## Lipids in bovine uterine flushings during early diestrus, negative-mode LC-MS

A hormonal protocol that controls follicle growth gave cows either larger or smaller corpora lutea, and so high or low blood progesterone, during early diestrus. After slaughter the uterus was flushed with saline, and the recovered fluid was analysed by reversed-phase LC-MS in negative ion mode. This mode favours free fatty acids, ceramides and phosphatidylethanolamines over choline lipids. Animals from both progesterone groups are pooled here.

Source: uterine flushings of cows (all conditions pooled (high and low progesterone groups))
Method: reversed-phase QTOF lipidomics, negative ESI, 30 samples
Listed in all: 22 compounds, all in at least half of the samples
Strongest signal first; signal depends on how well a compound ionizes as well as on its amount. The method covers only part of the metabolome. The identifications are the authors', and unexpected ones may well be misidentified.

rank,compound,seen in
1,FA 18:1,30/30
2,Cer 34:1;O2,30/30
3,FA 12:0,30/30
4,PE O-40:7,30/30
5,Cer 34:0;O2,30/30
6,Cer 42:1;O2,27/30
7,Cer 40:1;O2,27/30
8,PE 36:2,30/30
9,PE 36:3,29/30
10,PE O-34:2 or PE P-34:1,30/30
11,Cer 36:1;O2,29/30
12,FA 18:3,26/30
13,PE 34:1,29/30
14,PE O-38:6,22/30
15,Palmitoleic acid,30/30
16,Cer 42:0;O2,22/30
17,PE O-36:2 or PE P-36:1,22/30
18,Cer 40:0;O2,21/30
19,FA 20:1,19/30
20,Cer 40:2;O2,24/30
21,GlcCer 40:1;O2,19/30
22,PE 36:4,16/30

Free oleic acid (FA 18:1) is the most prominent feature, and ceramides, mainly Cer 34:1;O2 along with very-long-chain species, come next. Diacyl and ether-linked phosphatidylethanolamines make up most of the remaining rows, and a single glucosylceramide is also present.